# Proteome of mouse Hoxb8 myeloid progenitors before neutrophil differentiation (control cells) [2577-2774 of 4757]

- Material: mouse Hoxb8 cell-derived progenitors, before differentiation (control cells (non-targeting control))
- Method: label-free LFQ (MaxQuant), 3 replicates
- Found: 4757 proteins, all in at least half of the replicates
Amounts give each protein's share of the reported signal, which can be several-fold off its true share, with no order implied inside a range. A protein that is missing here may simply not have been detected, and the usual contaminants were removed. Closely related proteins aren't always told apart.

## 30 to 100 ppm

| gene name | description |
| --- | --- |
| Abhd14b | Putative protein-lysine deacylase ABHD14B |
| Abitram | Protein Abitram |
| Adgrg1 | Adhesion G-protein coupled receptor G1 |
| Ado | 2-aminoethanethiol dioxygenase |
| Akr1b10 | aldose reductase |
| Alad | Delta-aminolevulinic acid dehydratase |
| Aldh16a1 | Aldehyde dehydrogenase family 16 member A1 |
| Als2 | Alsin |
| Amdhd2 | N-acetylglucosamine-6-phosphate deacetylase |
| Ankfy1 | Rabankyrin-5 |
| Ap3m1 | AP-3 complex subunit mu-1 |
| Arsb | Arylsulfatase B |
| Atf7 | Cyclic AMP-dependent transcription factor ATF-7 |
| Atp13a1 | Endoplasmic reticulum transmembrane helix translocase |
| Atp6v1d | V-type proton ATPase subunit D |
| Aurkb | Aurora kinase B |
| Bag5 | BAG family molecular chaperone regulator 5 |
| Bbc3 | Bcl-2-binding component 3 |
| Bckdha | 2-oxoisovalerate dehydrogenase subunit alpha, mitochondrial |
| Bnip1 | Vesicle transport protein SEC20 |
| Capns1 | Calpain small subunit 1 |
| Carhsp1 | Calcium-regulated heat stable protein 1 |
| Casp6 | Caspase-6 |
| Cast | Calpastatin |
| Ccdc22 | Coiled-coil domain-containing protein 22 |
| Ccnl1 | Cyclin-L1 |
| Ccz1 | Vacuolar fusion protein CCZ1 homolog |
| Cebpe | CCAAT/enhancer-binding protein epsilon |
| Cetn3 | Centrin-3 |
| Cfap20 | Cilia- and flagella-associated protein 20 |
| Chp1 | Calcineurin B homologous protein 1 |
| Ciao2a | Cytosolic iron-sulfur assembly component 2A |
| Clpx | ATP-dependent clpX-like chaperone, mitochondrial |
| Clybl | Citramalyl-CoA lyase, mitochondrial |
| Cnot9 | CCR4-NOT transcription complex subunit 9 |
| Cr1l | Complement component receptor 1-like protein |
| Crk | Adapter molecule crk |
| Cryzl1 | Quinone oxidoreductase-like protein 1 |
| Cst3 | Cystatin-C |
| Ctps2 | CTP synthase 2 |
| Ctr9 | RNA polymerase-associated protein CTR9 homolog |
| Cyp20a1 | Cytochrome P450 20A1 |
| Cyp51a1 | Lanosterol 14-alpha demethylase |
| D17h6s53e | Uncharacterized protein C6orf47 homolog |
| Dbt | Lipoamide acyltransferase component of branched-chain alpha-keto acid dehydrogenase complex, mitochondrial |
| Dcaf8 | DDB1- and CUL4-associated factor 8 |
| Degs1 | Sphingolipid delta(4)-desaturase DES1 |
| Dera | Deoxyribose-phosphate aldolase |
| Dglucy | D-glutamate cyclase, mitochondrial |
| Dido1 | Death-inducer obliterator 1 |
| Eif4ebp2 | Eukaryotic translation initiation factor 4E-binding protein 2 |
| Elp4 | Elongator complex protein 4 |
| Eml2 | Echinoderm microtubule-associated protein-like 2 |
| Eps15 | Epidermal growth factor receptor substrate 15 |
| Exosc2 | Exosome complex component RRP4 |
| Faf2 | FAS-associated factor 2 |
| Fahd2a | Oxaloacetate tautomerase Fahd2a, mitochondrial |
| Fam3c | Protein FAM3C |
| Fdxr | NADPH:adrenodoxin oxidoreductase, mitochondrial |
| Gclc | Glutamate--cysteine ligase catalytic subunit |
| Gmpr2 | GMP reductase 2 |
| Gnas | Guanine nucleotide-binding protein G(s) subunit alpha isoforms short |
| Gnl1 | Guanine nucleotide-binding protein-like 1 |
| Golga7 | Golgin subfamily A member 7 |
| Gpx4 | Phospholipid hydroperoxide glutathione peroxidase GPX4 |
| Gtf2e1 | General transcription factor IIE subunit 1 |
| Hexb | Beta-hexosaminidase subunit beta |
| Hgh1 | Protein HGH1 homolog |
| Hikeshi | Protein Hikeshi |
| Hnrnph3 | Heterogeneous nuclear ribonucleoprotein H3 |
| Hook3 | Protein Hook homolog 3 |
| Hs1bp3 | HCLS1-binding protein 3 |
| Hsd17b7 | 3-keto-steroid reductase/17-beta-hydroxysteroid dehydrogenase 7 |
| Iah1 | Isoamyl acetate-hydrolyzing esterase 1 homolog |
| Igsf6 | Immunoglobulin superfamily member 6 |
| Ilkap | Integrin-linked kinase-associated serine/threonine phosphatase 2C |
| Irf2bp1 | Interferon regulatory factor 2-binding protein 1 |
| Iscu | Iron-sulfur cluster assembly enzyme ISCU |
| Itgav | Integrin alpha-V |
| Ivns1abp | Influenza virus NS1A-binding protein homolog |
| Jak3 | Tyrosine-protein kinase JAK3 |
| Kdm3a | Lysine-specific demethylase 3A |
| Kif4 | Chromosome-associated kinesin KIF4 |
| Klhdc4 | Kelch domain-containing protein 4 |
| Kras | GTPase KRas |
| Lactb2 | Endoribonuclease LACTB2 |
| Lig3 | DNA ligase 3 |
| Lpcat3 | Lysophospholipid acyltransferase 5 |
| Lsm12 | Protein LSM12 |
| Map2k3 | Dual specificity mitogen-activated protein kinase kinase 3 |
| Map4 | Microtubule-associated protein 4 |
| Mcu | Calcium uniporter protein, mitochondrial |
| Mettl13 | eEF1A lysine and N-terminal methyltransferase |
| Mettl16 | RNA N(6)-adenosine-methyltransferase METTL16 |
| Mgat2 | Alpha-1,6-mannosyl-glycoprotein 2-beta-N-acetylglucosaminyltransferase |
| Mms19 | MMS19 nucleotide excision repair protein homolog |
| Mnat1 | CDK-activating kinase assembly factor MAT1 |
| Mpi | Mannose-6-phosphate isomerase |
| Mpp1 | 55 kDa erythrocyte membrane protein |
| Mrpl1 | Large ribosomal subunit protein uL1m |
| Mrpl2 | Large ribosomal subunit protein uL2m |
| Mrpl41 | Large ribosomal subunit protein mL41 |
| Mrpl54 | Large ribosomal subunit protein mL54 |
| Mrps7 | Small ribosomal subunit protein uS7m |
| Mtnd4 | NADH-ubiquinone oxidoreductase chain 4 |
| Myd88 | Myeloid differentiation primary response protein MyD88 |
| Myef2 | Myelin expression factor 2 |
| Myo18a | Unconventional myosin-XVIIIa |
| Myo9b | Unconventional myosin-IXb |
| Naa20 | N-alpha-acetyltransferase 20 |
| Nacc1 | Nucleus accumbens-associated protein 1 |
| Ncapd3 | Condensin-2 complex subunit D3 |
| Ndufa5 | NADH dehydrogenase [ubiquinone] 1 alpha subcomplex subunit 5 |
| Ndufaf4 | NADH dehydrogenase [ubiquinone] 1 alpha subcomplex assembly factor 4 |
| Nelfe | Negative elongation factor E |
| Nmt2 | Glycylpeptide N-tetradecanoyltransferase 2 |
| Nsa2 | Ribosome biogenesis protein NSA2 homolog |
| Nub1 | NEDD8 ultimate buster 1 |
| Nudt2 | Bis(5'-nucleosyl)-tetraphosphatase [asymmetrical] |
| Nufip2 | FMR1-interacting protein NUFIP2 |
| Nup58 | Nucleoporin p58/p45 |
| Opa3 | Optic atrophy 3 protein homolog |
| Orc2 | Origin recognition complex subunit 2 |
| Osbp | Oxysterol-binding protein 1 |
| Osbpl5 | Oxysterol-binding protein-related protein 5 |
| Paf1 | RNA polymerase II-associated factor 1 homolog |
| Palm | Paralemmin-1 |
| Pde12 | 2',5'-phosphodiesterase 12 |
| Pih1d1 | PIH1 domain-containing protein 1 |
| Pml | Protein PML |
| Pnpt1 | Polyribonucleotide nucleotidyltransferase 1, mitochondrial |
| Pop1 | Processing of precursor 1, ribonuclease P/MRP family, (S. cerevisiae) |
| Ppm1b | Protein phosphatase 1B |
| Ppme1 | Protein phosphatase methylesterase 1 |
| Ppox | Protoporphyrinogen oxidase |
| Ppp1r2 | Protein phosphatase inhibitor 2 |
| Ppp1r21 | Protein phosphatase 1 regulatory subunit 21 |
| Preb | Guanine nucleotide-exchange factor SEC12 |
| Prex1 | Phosphatidylinositol 3,4,5-trisphosphate-dependent Rac exchanger 1 protein |
| Prkab1 | 5'-AMP-activated protein kinase subunit beta-1 |
| Prmt3 | Protein arginine N-methyltransferase 3 |
| Psmb5 | Proteasome subunit beta type-5 |
| Ptgr2 | Prostaglandin reductase 2 |
| Ptpre | Receptor-type tyrosine-protein phosphatase epsilon |
| Q9D937 | Uncharacterized protein C11orf98 homolog |
| Rab35 | Ras-related protein Rab-35 |
| Rabepk | Rab9 effector protein with kelch motifs |
| Rad21 | Double-strand-break repair protein rad21 homolog |
| Ramac | RNA guanine-N7 methyltransferase activating subunit |
| Rbm22 | Pre-mRNA-splicing factor RBM22 |
| Rbm42 | RNA-binding protein 42 |
| Rbm5 | RNA-binding protein 5 |
| Rcl1 | RNA 3'-terminal phosphate cyclase-like protein |
| Rhot1 | Mitochondrial Rho GTPase 1 |
| Rhot2 | Mitochondrial Rho GTPase 2 |
| Riox2 | Ribosomal oxygenase 2 |
| Rmdn3 | Regulator of microtubule dynamics protein 3 |
| Rtf2 | Replication termination factor 2 |
| Sbno1 | Protein strawberry notch homolog 1 |
| Sgpl1 | Sphingosine-1-phosphate lyase 1 |
| Sh3glb2 | Endophilin-B2 |
| Siae | Sialate O-acetylesterase |
| Sigmar1 | Sigma non-opioid intracellular receptor 1 |
| Skap2 | Src kinase-associated phosphoprotein 2 |
| Slc25a11 | Mitochondrial 2-oxoglutarate/malate carrier protein |
| Slc2a1 | Solute carrier family 2, facilitated glucose transporter member 1 |
| Slc35b2 | Adenosine 3'-phospho 5'-phosphosulfate transporter 1 |
| Slc44a2 | Choline transporter-like protein 2 |
| Smarcad1 | SWI/SNF-related matrix-associated actin-dependent regulator of chromatin subfamily A containing DEAD/H box 1 |
| Sqle | Squalene monooxygenase |
| Stag1 | Cohesin subunit SA-1 |
| Stx8 | Syntaxin-8 |
| Stxbp5 | Syntaxin-binding protein 5 |
| Syf2 | Pre-mRNA-splicing factor SYF2 |
| Taco1 | Translational activator of cytochrome c oxidase 1 |
| Taf10 | Transcription initiation factor TFIID subunit 10 |
| Tarbp1 | tRNA (guanosine(18)-2'-O)-methyltransferase TARBP1 |
| Tbc1d13 | TBC1 domain family member 13 |
| Tcirg1 | V-type proton ATPase subunit a |
| Thumpd3 | tRNA (guanine(6)-N(2))-methyltransferase THUMP3 |
| Topbp1 | DNA topoisomerase 2-binding protein 1 |
| Trappc12 | Trafficking protein particle complex subunit 12 |
| Trim25 | E3 ubiquitin/ISG15 ligase TRIM25 |
| Tubb1 | Tubulin beta-1 chain |
| Txn2 | Thioredoxin, mitochondrial |
| Ubl7 | Ubiquitin-like protein 7 |
| Ubr5 | E3 ubiquitin-protein ligase UBR5 |
| Ubxn7 | UBX domain-containing protein 7 |
| Ufsp2 | Ufm1-specific protease 2 |
| Uqcc2 | Ubiquinol-cytochrome c reductase complex assembly factor 2 |
| Vps28 | Vacuolar protein sorting-associated protein 28 homolog |
| Vta1 | Vacuolar protein sorting-associated protein VTA1 homolog |
| Wac | WW domain-containing adapter protein with coiled-coil |
| Xpo7 | Exportin-7 |
| Yars2 | Tyrosine--tRNA ligase, mitochondrial |
| Zmat2 | Zinc finger matrin-type protein 2 |
| Znf622 | Cytoplasmic 60S subunit biogenesis factor ZNF622 |
| Zranb2 | Zinc finger Ran-binding domain-containing protein 2 |